Oryctolagus cuniculus HBB1 Hemoglobin subunit beta-1/2

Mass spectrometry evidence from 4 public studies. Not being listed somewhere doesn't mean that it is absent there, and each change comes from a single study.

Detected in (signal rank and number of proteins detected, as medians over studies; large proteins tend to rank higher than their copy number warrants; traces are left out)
- liver: no. 9 of 1100 (1 study)
- heart left ventricle: no. 23 of 4300 (1 study)
- liver (Oryctolagus cuniculus with Rabbit haemorrhagic disease virus): no. 27 of 1200 (1 study)
- seminal plasma: no. 290 of 460 (1 study)

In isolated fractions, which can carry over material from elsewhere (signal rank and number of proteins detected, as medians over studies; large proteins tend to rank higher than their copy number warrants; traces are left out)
- blood serum, depleted of abundant proteins (Oryctolagus cuniculus with Schistosoma japonicum): no. 21 of 280 (1 study)
- blood serum, depleted of abundant proteins: no. 24 of 310 (1 study)